**UACA – Uveal autoantigen with coiled-coil domains and ankyrin repeats in Homo sapiens [Q9BZF9] (entries 1 to 210 of 631)**

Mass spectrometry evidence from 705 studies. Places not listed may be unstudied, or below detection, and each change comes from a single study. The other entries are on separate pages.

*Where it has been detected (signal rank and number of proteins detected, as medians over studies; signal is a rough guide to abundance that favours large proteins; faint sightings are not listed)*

  osteoblasts	no. 64 of 7100 (1 study)
  HFFF2 cells	no. 110 of 6700 (1 study)
  fibroblasts (Homo sapiens with Murine respirovirus)	no. 120 of 7300 (1 study)
  MRC-5 cells (Homo sapiens with Simian adenovirus Y25 with Severe acute respiratory syndrome coronavirus 2)	no. 120 of 5900 (1 study)
  bone marrow-derived mesenchymal stromal cells	no. 45 of 650 (1 study)
  mesangial cells	no. 150 of 6800 (1 study)
  1BR3-hTERT cells	no. 170 of 7400 (1 study)
  HFFF-TERT fibroblasts	no. 220 of 6900 (2 studies, 130 to 310)
  HaCaT cells (Homo sapiens with Human alphaherpesvirus 1)	no. 200 of 5800 (1 study)
  TIG-3 cells	no. 220 of 6700 (1 study)
  HFFF-TERT fibroblasts (Homo sapiens with Vaccinia virus)	no. 230 of 6900 (2 studies, 150 to 320)
  mesenchymal stem cells	no. 240 of 6300 (3 studies, 66 to 1600)
  synovial membrane	no. 260 of 7000 (1 study)
  PANC-1 and stellate cell co-culture	no. 150 of 2200 (1 study)
  giant cell tumor of bone cells	no. 340 of 7000 (1 study)
  valve interstitial cells	no. 380 of 7600 (1 study)
  NCI-H1568 cells	no. 370 of 7200 (1 study)
  kidney tubular epithelial cells	no. 430 of 9200 (1 study)
  HFFF-TERT fibroblasts (Homo sapiens with Human betaherpesvirus 5)	no. 390 of 7000 (2 studies, 260 to 520)
  osteosarcoma cells	no. 400 of 7100 (1 study)
  fibroblasts (Homo sapiens with Human betaherpesvirus 5)	no. 400 of 6900 (1 study)
  AC16 cells (Homo sapiens with Severe acute respiratory syndrome coronavirus 2)	no. 350 of 4400 (1 study)
  HFFF-TERT fibroblasts (Homo sapiens with human cytomegalovirus)	no. 410 of 5800 (1 study)
  A549 cells (Homo sapiens with Simian adenovirus Y25 with Severe acute respiratory syndrome coronavirus 2)	no. 450 of 6400 (1 study)
  LM2 cells	no. 510 of 7400 (1 study)
  luminal progenitor cells	no. 470 of 5800 (1 study)
  SNU-C5 cells (Homo sapiens with Escherichia coli)	no. 600 of 9100 (1 study)
  pancreatic stellate cells	no. 200 of 1000 (1 study)
  MRC-5 cells	no. 440 of 4700 (2 studies, 150 to 720)
  pleura	no. 480 of 5500 (1 study)
  SNU-C5 cells	no. 580 of 8000 (1 study)
  hTERT RPE-1 cells	no. 560 of 7100 (3 studies, 150 to 1400)
  KM12L4a cells	no. 510 of 5600 (1 study)
  MCF7 and T47D cells	no. 610 of 7400 (1 study)
  coronary artery smooth muscle cells	no. 430 of 3600 (2 studies, 320 to 530)
  testis	no. 540 of 5700 (1 study)
  BJ-5ta cells	no. 600 of 6400 (1 study)
  hepatic stellate cells	no. 610 of 6400 (1 study)
  dental plaque (microbial community with Homo sapiens)	no. 380 of 2500 (1 study)
  pancreatic tumor	no. 710 of 8200 (2 studies, 640 to 780)
  bone marrow mesenchymal stem cells	no. 600 of 5500 (2 studies, 160 to 1000)
  blood platelets	no. 490 of 3700 (2 studies, 270 to 700)
  cancer cell lines	no. 700 of 6900 (2 studies, 250 to 1200)
  renal proximal tubular epithelial cells	no. 760 of 7500 (1 study)
  Hs 578T cells	no. 670 of 5600 (2 studies, 600 to 740)
  renal proximal tubular epithelial cells (Homo sapiens with BK polyomavirus)	no. 770 of 7500 (1 study)
  WI-38 cells	no. 450 of 2500 (1 study)
  liver sinusoidal endothelial cells	no. 750 of 6800 (1 study)
  A549 cells (Homo sapiens with Severe acute respiratory syndrome coronavirus 2)	no. 610 of 4500 (3 studies, 180 to 2100)
  embryoid bodies	no. 810 of 7200 (1 study)
  synovial fibroblasts	no. 750 of 6000 (1 study)
  HLE-B3 cells	no. 680 of 4600 (1 study)
  HFFF2 cells (Homo sapiens with Human betaherpesvirus 5)	no. 830 of 6800 (1 study)
  A549-hACE2 cells	no. 820 of 6700 (1 study)
  K029A cells	no. 820 of 6600 (1 study)
  myoblasts (Homo sapiens with Zika virus)	no. 600 of 3300 (1 study)
  A549-hACE2 cells (Homo sapiens with Severe acute respiratory syndrome coronavirus 2)	no. 860 of 6700 (1 study)
  myoblasts	no. 610 of 3400 (1 study)
  SK-MEL-28 cells	no. 1100 of 11000 (1 study)
  Tig120 fibroblasts	no. 620 of 3500 (1 study)
  LS180 cells	no. 1100 of 11000 (1 study)
  SW1990 cells	no. 920 of 7000 (1 study)
  midbrain organoids	no. 880 of 6300 (1 study)
  naive pluripotent stem cells	no. 730 of 4300 (1 study)
  kidney tubulointerstitium	no. 950 of 6800 (1 study)
  HCA2 fibroblasts	no. 520 of 2000 (1 study)
  1321N1 cells	no. 1200 of 11000 (1 study)
  pericytes (Homo sapiens with Severe acute respiratory syndrome coronavirus 2)	no. 950 of 6500 (1 study)
  tumor	no. 940 of 6200 (1 study)
  iPSC-derived cardioids	no. 800 of 4600 (1 study)
  AsPC-1 cells	no. 870 of 5300 (2 studies, 640 to 1100)
  pericytes (Homo sapiens with Human immunodeficiency virus 1 with Severe acute respiratory syndrome coronavirus 2)	no. 960 of 6500 (1 study)
  thyroid	no. 540 of 1900 (1 study)
  platelets	no. 720 of 3500 (3 studies, 490 to 2500)
  iPSC-derived retinal pigment epithelium	no. 1100 of 7600 (1 study)
  pericytes	no. 1000 of 6500 (1 study)
  pancreatic cancer cell lines	no. 740 of 3500 (1 study)
  BT-20 cells	no. 1100 of 8100 (1 study)
  esophagus	no. 800 of 4000 (4 studies, 650 to 3500)
  urothelial cells (Homo sapiens with BK polyomavirus)	no. 1100 of 7500 (1 study)
  SU.86.86 cells	no. 1100 of 7900 (1 study)
  dental pulp stem cells	no. 860 of 4400 (1 study)
  fibroblasts (Homo sapiens with human cytomegalovirus)	no. 1100 of 6600 (1 study)
  MD55A3 cells	no. 1200 of 7700 (1 study)
  HFF-1 cells (Homo sapiens with Human betaherpesvirus 5)	no. 940 of 5100 (1 study)
  urothelial cells	no. 1200 of 7500 (1 study)
  HFF-1 cells	no. 920 of 4700 (4 studies, 620 to 2200)
  SNU-423 cells	no. 1100 of 6600 (1 study)
  ARPE-19 cells	no. 1100 of 6600 (2 studies, 140 to 2100)
  right atrium	no. 1000 of 5200 (2 studies, 560 to 1500)
  MEL202 R625G-DEG cells	no. 1300 of 7900 (1 study)
  NCI-H1975 cells	no. 1300 of 7900 (1 study)
  Panc 10.05 cells	no. 1100 of 5500 (1 study)
  adipose-derived stem cells	no. 790 of 3100 (1 study)
  HT-1080 cells	no. 1300 of 8200 (3 studies, 880 to 2200)
  A549 cells (Homo sapiens with Human adenovirus C serotype 5)	no. 1100 of 5600 (1 study)
  lentoid bodies	no. 1400 of 8700 (1 study)
  aortic smooth muscle cells	no. 1100 of 5300 (1 study)
  dermal fibroblasts	no. 1100 of 5700 (9 studies, middle half 880 to 1600)
  SK-MEL-2 cells	no. 1200 of 6600 (1 study)
  trophectoderm stem cells	no. 830 of 3000 (1 study)
  HaCaT cells	no. 1200 of 5800 (5 studies, 200 to 3000)
  HFF-1 cells (Homo sapiens with Monkeypox virus)	no. 860 of 3000 (1 study)
  LN-229 cells	no. 510 of 1100 (1 study)
  A549 cells (Homo sapiens with Influenza B virus)	no. 1200 of 5300 (1 study)
  SKOV3-IP1 cells	no. 1300 of 6300 (1 study)
  iPSC-derived macrophages	no. 1600 of 9100 (1 study)
  Hep3B2.1-7 cells	no. 1300 of 6600 (1 study)
  A-498 cells	no. 1200 of 5300 (2 studies, 980 to 1500)
  bone marrow mesenchymal stromal cells	no. 1200 of 4800 (2 studies, 1100 to 1300)
  cervical squamous cell carcinoma cells	no. 1400 of 6300 (1 study)
  RPE1 cells	no. 1100 of 3800 (4 studies, 420 to 2400)
  retinal pigment epithelium	no. 1500 of 7100 (1 study)
  HPAC cells	no. 1400 of 6100 (1 study)
  cultured breast cell line	no. 1500 of 6900 (1 study)
  LNCaP AI cells	no. 1500 of 6700 (1 study)
  HFE145 cells	no. 880 of 2400 (1 study)
  pancreatic islets	no. 1200 of 4700 (1 study)
  HPAF-II cells	no. 1300 of 4900 (1 study)
  GP2d cells	no. 1400 of 6200 (1 study)
  WM239A cells	no. 1500 of 7200 (1 study)
  meibomian gland carcinoma cells	no. 1100 of 3800 (1 study)
  LS1034 cells	no. 1700 of 7900 (1 study)
  left atrium	no. 1400 of 5300 (1 study)
  A431 cells	no. 1700 of 8000 (2 studies, 1600 to 1800)
  kidney cortex	no. 1500 of 6200 (1 study)
  BJ fibroblasts	no. 950 of 2500 (1 study)
  dermal lymphatic endothelial cells	no. 1300 of 4600 (1 study)
  Capan-2 cells	no. 1300 of 4900 (1 study)
  bone marrow stromal stem cells	no. 1200 of 3700 (1 study)
  hCMEC/D3 cells	no. 1500 of 5500 (2 studies, 1400 to 1500)
  MDA-MB-231-LM2 cells	no. 1500 of 5600 (1 study)
  OVCAR-8 cells	no. 1600 of 6600 (1 study)
  CHME3 cells	no. 1200 of 3800 (1 study)
  BT-549 cells	no. 1700 of 7000 (3 studies, 1400 to 2600)
  cultured adipocytes	no. 1600 of 6000 (1 study)
  interventricular septum	no. 1500 of 5400 (1 study)
  T47D cells	no. 1500 of 5600 (3 studies, 1300 to 2100)
  Ishikawa cells	no. 1700 of 6800 (1 study)
  iPSC-derived myoblasts	no. 1500 of 5700 (1 study)
  U251 cells	no. 1500 of 5400 (3 studies, 1400 to 2400)
  MDA-MB-231 cells	no. 1400 of 4900 (29 studies, middle half 990 to 2000)
  EBC-1 cells	no. 1500 of 5000 (2 studies, 790 to 2100)
  placental villi	no. 1200 of 3200 (1 study)
  SNU-387 cells	no. 1600 of 6300 (2 studies, 940 to 2400)
  liver spheroids	no. 1600 of 5900 (1 study)
  cancer-associated fibroblasts	no. 1700 of 6700 (2 studies, 310 to 3100)
  proximal tubular epithelial cells	no. 1700 of 6400 (1 study)
  MDA-MB-468 cells	no. 1700 of 6700 (3 studies, 1100 to 1900)
  heart left ventricle	no. 1400 of 4300 (4 studies, 530 to 2800)
  Caco-2 cells	no. 1700 of 6000 (4 studies, 780 to 2300)
  hTERT-BJ-5ta fibroblasts	no. 1000 of 2300 (1 study)
  placental villi (Homo sapiens with Zika virus)	no. 1200 of 3200 (1 study)
  Caco-2 cells (Homo sapiens with Severe acute respiratory syndrome coronavirus 2)	no. 1500 of 5100 (4 studies, 960 to 2400)
  soleus muscle	no. 1500 of 4700 (2 studies, 1100 to 1900)
  myocardium	no. 1700 of 6000 (1 study)
  KM12 cells	no. 1600 of 5500 (2 studies, 850 to 2400)
  GAMG cells	no. 1800 of 7000 (2 studies, 1500 to 2200)
  ACHN cells	no. 1300 of 3400 (1 study)
  A549 cells (Homo sapiens with Influenza A virus)	no. 1900 of 7100 (4 studies, 480 to 3200)
  T24 cells	no. 1700 of 5700 (3 studies, 790 to 2300)
  lymph node perfusate	no. 860 of 1500 (1 study)
  pancreatic neuroendocrine neoplasm	no. 1900 of 7000 (1 study)
  A549-ACE2 cells	no. 1800 of 6000 (2 studies, 440 to 3100)
  colorectal cancer organoids	no. 1800 of 6300 (2 studies, 1300 to 2400)
  cardiac fibroblasts	no. 1500 of 3900 (1 study)
  SiHa cells (Homo sapiens with Human papillomavirus type 16)	no. 1500 of 3900 (1 study)
  low-grade serous ovarian carcinoma cell lines	no. 1700 of 5500 (1 study)
  placenta barrier model	no. 2000 of 7000 (1 study)
  NT2-D1 cells	no. 1600 of 4800 (1 study)
  craniopharyngioma	no. 1700 of 5300 (1 study)
  WPMY-1 cells	no. 1300 of 3100 (1 study)
  SUM159PT cells	no. 1900 of 6000 (4 studies, 920 to 2700)
  MIA PaCa-2 cells	no. 1900 of 6100 (8 studies, middle half 1400 to 2700)
  SK-N-SH cells (Homo sapiens with Severe acute respiratory syndrome coronavirus 2)	no. 1700 of 4600 (1 study)
  A549 cells	no. 2000 of 6500 (23 studies, middle half 970 to 2600)
  visceral adipose tissue	no. 1200 of 2400 (2 studies, 1100 to 1300)
  lymph node	no. 1100 of 2000 (1 study)
  glomerulus	no. 1100 of 1900 (3 studies, 130 to 1900)
  KGN cells	no. 1600 of 4100 (3 studies, 1000 to 2400)
  fibroblasts	no. 2100 of 6800 (5 studies, 98 to 3000)
  SCaBER cells	no. 1900 of 5400 (1 study)
  mitral valve	no. 1400 of 3000 (1 study)
  LX-2 cells	no. 2200 of 7300 (2 studies, 1800 to 2500)
  skin fibroblasts	no. 1600 of 4100 (9 studies, middle half 1100 to 1800)
  subcutaneous adipose tissue	no. 1600 of 3900 (3 studies, 1200 to 2400)
  PNT1A cells	no. 1900 of 5300 (1 study)
  cultured cancer cells	no. 2400 of 8300 (1 study)
  enteroids	no. 2100 of 6300 (1 study)
  choroid plexus organoids	no. 2100 of 6300 (1 study)
  iPSC-derived endothelial cells	no. 2100 of 6700 (1 study)
  mammary xenograft tumor (Homo sapiens with Mus musculus)	no. 2300 of 8100 (1 study)
  colon organoids	no. 1500 of 3300 (3 studies, 1200 to 3300)
  kidney	no. 1700 of 4500 (3 studies, 1700 to 2100)
  colorectal tumor	no. 2100 of 6100 (3 studies, 1300 to 4400)
  KM12SM cells	no. 2100 of 6700 (1 study)
  skeletal muscle fibers	no. 1400 of 2800 (2 studies, 980 to 1800)
  foreskin fibroblasts	no. 1400 of 3000 (3 studies, 82 to 2000)
  iPSC-derived midbrain progenitor cells	no. 2100 of 6700 (1 study)
  right atrial appendage	no. 1700 of 3900 (1 study)
  GSC456 glioblastoma stem cells	no. 2200 of 7000 (1 study)
  N/TERT-1 keratinocytes	no. 2200 of 6900 (1 study)
  tumor pericytes	no. 2000 of 5600 (1 study)
  Panc-1 cells	no. 2100 of 6200 (6 studies, 160 to 2700)
  DAOY cells	no. 2200 of 7000 (1 study)
  trophoblast stem cells	no. 1700 of 4400 (1 study)
  cardiac organoids	no. 1900 of 5100 (2 studies, 1300 to 2500)
  iPSC-derived cardiac cells	no. 2200 of 6800 (1 study)
  A431/CCKBR cells	no. 1600 of 3500 (1 study)
  aortic endothelial cells	no. 2100 of 6100 (2 studies, 930 to 3300)